== Dmel\CG6937 (RRM domain-containing protein) in Drosophila melanogaster ==

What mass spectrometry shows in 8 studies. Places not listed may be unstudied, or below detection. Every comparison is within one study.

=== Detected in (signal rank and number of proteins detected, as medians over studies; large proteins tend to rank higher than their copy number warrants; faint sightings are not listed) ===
* prepupa  #2800 of 6900 (1 study)
* S2R+ cells  #2300 of 4200 (1 study)
* larva  #2900 of 5000 (1 study)
* testis  #3300 of 5700 (1 study)

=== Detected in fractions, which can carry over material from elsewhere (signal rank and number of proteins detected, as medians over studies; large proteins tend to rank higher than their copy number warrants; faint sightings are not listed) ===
* L2-4 cells, final pellet  #190 of 3300 (1 study)
* embryo, nuclear matrix  #200 of 1300 (1 study)
* Kc167 cells, nucleus  #380 of 3600 (1 study)
* embryo, nucleus  #400 of 3600 (1 study)
* L2-4 cells, chromatin  #500 of 3400 (1 study)
* L2-4 cells, soluble nuclear extract  #620 of 3800 (1 study)
* L2-4 cells, membranes  #800 of 3900 (1 study)
* L2-4 cells, cytoplasm  #920 of 3300 (1 study)

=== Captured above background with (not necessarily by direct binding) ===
* anti-FLAG pull-downs from Drosophila melanogaster ovaries; H2A.Z-FlagHA pull-down vs control pull-down: 35x (n=3)